# Rims1, Regulating synaptic membrane exocytosis protein 1 in Mus musculus

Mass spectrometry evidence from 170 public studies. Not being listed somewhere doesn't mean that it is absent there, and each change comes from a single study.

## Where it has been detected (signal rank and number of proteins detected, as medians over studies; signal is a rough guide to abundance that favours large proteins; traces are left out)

• thalamus [no. 680 of 8800 (1 study)]
• frontal cortex [no. 680 of 5400 (2 studies, 540 to 830)]
• prefrontal cortex [no. 780 of 5600 (4 studies, 710 to 1300)]
• Purkinje cells [no. 550 of 2600 (1 study)]
• corpus callosum [no. 1000 of 5100 (2 studies, 870 to 1200)]
• cerebral cortex [no. 1100 of 5600 (12 studies, middle half 840 to 1500)]
• striatum [no. 1100 of 5400 (8 studies, middle half 960 to 1800)]
• brain [no. 1200 of 5300 (41 studies, middle half 790 to 1700)]
• hippocampus [no. 1100 of 4300 (39 studies, middle half 800 to 1500)]
• olfactory bulb [no. 1200 of 5200 (2 studies, 1200 to 1300)]
• dentate gyrus [no. 1100 of 3800 (2 studies, 760 to 1400)]
• mixed forebrain culture [no. 1000 of 3300 (1 study)]
• spinal cord [no. 1400 of 5300 (2 studies, 1200 to 1600)]
• hippocampal neurons [no. 1800 of 7300 (2 studies, 1600 to 2100)]
• cerebellum [no. 1400 of 3600 (11 studies, middle half 850 to 1500)]
• cultured hippocampal neurons [no. 1600 of 4400 (1 study)]
• medial prefrontal cortex [no. 1200 of 2400 (1 study)]
• cortex [no. 1300 of 2500 (3 studies, 400 to 1800)]
• primary neurons [no. 2700 of 9200 (1 study)]
• hypothalamus [no. 2200 of 6300 (5 studies, 1900 to 2400)]
• cortical neurons [no. 2100 of 5500 (7 studies, 560 to 3000)]
• stomach [no. 2700 of 7700 (3 studies, 980 to 5200)]
• cortical neurons (Mus musculus with West Nile virus) [no. 2200 of 4800 (1 study)]
• ventral tegmental area [no. 1900 of 3200 (1 study)]
• hippocampal CA pyramidal cell layer [no. 2200 of 3800 (1 study)]
• large intestine [no. 3300 of 7300 (1 study)]
• nucleus accumbens [no. 2300 of 3500 (2 studies, 790 to 3700)]
• retina [no. 3000 of 5900 (6 studies, 1500 to 3800)]
• forebrain [no. 3700 of 7600 (1 study)]
• cortico-hippocampal neurons [no. 2700 of 4000 (1 study)]
• dentate gyrus granule cell layer [no. 2600 of 3700 (1 study)]
• midbrain [no. 3100 of 5100 (1 study)]
• colon [no. 4500 of 8800 (3 studies, 3300 to 5600)]
• small intestine [no. 4400 of 6900 (1 study)]
• hippocampal graft (Homo sapiens with Mus musculus) [no. 4900 of 7600 (1 study)]

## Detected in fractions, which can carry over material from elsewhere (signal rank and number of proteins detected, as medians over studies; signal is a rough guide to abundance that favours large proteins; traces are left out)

• brain, membranes [no. 260 of 3900 (3 studies, 230 to 370)]
• prefrontal cortex, synaptic membranes [no. 290 of 3100 (1 study)]
• hippocampus, FACS-sorted mossy fiber synaptosomes [no. 280 of 2400 (1 study)]
• cerebral cortex, synaptoneurosomes [no. 460 of 5500 (2 studies, 290 to 620)]
• brain, synaptoneurosomes [no. 420 of 4300 (1 study)]
• cerebral cortex, synaptic fraction [no. 280 of 1700 (1 study)]
• hippocampus, synaptic membranes [no. 390 of 2900 (1 study)]
• brain, synaptic vesicles [no. 420 of 3100 (1 study)]
• hippocampus, autophagic vesicles [no. 340 of 1800 (1 study)]
• striatum, synaptic membranes [no. 510 of 3000 (1 study)]
• cerebellum, synaptic membranes [no. 540 of 3000 (1 study)]
• brain, synaptosomes [no. 470 of 1800 (1 study)]
• cerebral cortex, synaptosomes [no. 1000 of 8100 (1 study)]
• hippocampus, synaptosomes [no. 860 of 5000 (3 studies, 490 to 880)]
• synaptosomes [no. 690 of 3000 (1 study)]
• striatum synaptosomes, synaptosomes [no. 660 of 2500 (1 study)]
• brain, mitochondria [no. 880 of 3100 (1 study)]
• striatum, synaptosomes [no. 1800 of 7800 (1 study)]
• cerebral cortex, cytosol [no. 2100 of 8200 (1 study)]

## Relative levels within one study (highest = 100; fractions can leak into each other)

• brain 100, kidney 13, liver 13
• brain 100, kidney 25, liver 25
• brain 100, stomach 51, large intestine 37
• dorsal spinal cord 100, dorsal root ganglion 32

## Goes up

• 4 weeks vs 1 week of age, in brain of C57BL/6J mice: 1.7× (n=9)

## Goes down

• DSS colitis day 10 vs healthy, in decellularized extracellular matrix of colon from mice: 3.3× (n=5)
• DSS colitis day 38 vs healthy, in decellularized extracellular matrix of colon from mice: quantified only in healthy (n=5)
• DSS colitis day 80 vs healthy, in decellularized extracellular matrix of colon from mice: 2× (n=5)
• wild-type Citrobacter rodentium infection vs uninfected, in intestinal epithelial cells isolated from the colon of mice: 2× (n=2)
• Mfn2 knockout vs control, at 8 weeks, in YFP-high sorted Purkinje neurons of mice: 1.9× (n=3)
• R6/2 vs non-carrier, both with astrocyte-targeted ZFP, in striatum of mice: 3.2× (n=3)
• glutamatergic neuron-specific Fbxo7 knockout vs wild type, in synaptic membrane fraction from striatum of mice: 1.7× (n=3)

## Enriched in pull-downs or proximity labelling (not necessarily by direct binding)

• Nb381-DBF (GRID2-targeted) vs MBF-COOH photosensitizer, in biotin-labeled proteins enriched from mouse cerebellum after in vivo photo-proximity labeling with labeling reagent 2: 2× (n=2)

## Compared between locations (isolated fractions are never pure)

• brain capillary fraction vs whole brain lysate, in Mus musculus: 4× lower (n=4)
• isolated brain endothelial cells vs full brain tissue, in Mus musculus: quantified only in Full brain (n=4)
• dorsal spinal cord vs dorsal root ganglia, in Mus musculus: 3× higher (n=6)
• kidney vs brain, in Mus musculus: 7.9× lower (n=2)
• kidney vs brain, in Mus musculus: 4× lower (n=2)
• liver vs brain, in Mus musculus: 8× lower (n=2)
• liver vs brain, in Mus musculus: 4× lower (n=2)

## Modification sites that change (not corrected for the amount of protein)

• S1102 phosphorylation (Q99NE5): TrkC D240A;D242A knock-in vs wild type, in cortex of 4-6 week-old mice: 1.4× lower (n=4)
• S1102 phosphorylation (Q99NE5): TrkC D240A;D242A knock-in vs wild type, in hippocampus of 4-week-old mice: 1.5× lower (n=4)
• S1111 phosphorylation (Q99NE5): TrkC D240A;D242A knock-in vs wild type, in cortex of 4-6 week-old mice: 1.5× lower (n=4)
• S1111 phosphorylation (Q99NE5): TrkC D240A;D242A knock-in vs wild type, in hippocampus of 4-week-old mice: 1.5× lower (n=4)
• S113 phosphorylation (Q99NE5): TrkC D240A;D242A knock-in vs wild type, in cortex of 4-6 week-old mice: 1.4× higher (n=4)
• S1214 phosphorylation (Q99NE5): TrkC D240A;D242A knock-in vs wild type, in cortex of 4-6 week-old mice: 1.3× higher (n=4)
• S1219 phosphorylation (Q99NE5): TrkC D240A;D242A knock-in vs wild type, in cortex of 4-6 week-old mice: 2.1× lower (n=4)
• S788 phosphorylation (Q99NE5): TrkC D240A;D242A knock-in vs wild type, in cortex of 4-6 week-old mice: 1.6× lower (n=4)
• S790 phosphorylation (Q99NE5): TrkC D240A;D242A knock-in vs wild type, in cortex of 4-6 week-old mice: 1.5× lower (n=4)
• S887 phosphorylation (Q99NE5): high KCl (56 mM, 5 min) vs low KCl (5.6 mM, 5 min), in cultured hippocampal neurons from mouse embryos (DIV21): 1.7× lower (n=4)
• S899 phosphorylation (Q99NE5): TrkC D240A;D242A knock-in vs wild type, in cortex of 4-6 week-old mice: 1.7× lower (n=4)
• S95 phosphorylation (Q99NE5): high KCl (56 mM, 5 min) vs low KCl (5.6 mM, 5 min), in cultured hippocampal neurons from mouse embryos (DIV21): 2.2× higher (n=4)
• S988 phosphorylation (Q99NE5): TrkC D240A;D242A knock-in vs wild type, in cortex of 4-6 week-old mice: 1.8× lower (n=4)
• T326 phosphorylation (Q99NE5): high KCl (56 mM, 5 min) vs low KCl (5.6 mM, 5 min), in cultured hippocampal neurons from mouse embryos (DIV21): 1.6× higher (n=4)